Title: 6-phosphofructo-2-kinase domain-containing protein (OsJ_10467) in Oryza sativa

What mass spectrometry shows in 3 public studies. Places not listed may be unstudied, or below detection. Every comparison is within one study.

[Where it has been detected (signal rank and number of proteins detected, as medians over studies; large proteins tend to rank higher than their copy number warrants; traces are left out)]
- seed  #1400 of 6000 (1 study)
- cultured cells  #1100 of 1900 (1 study)
- leaf  #3100 of 7700 (2 studies, 1500 to 4700)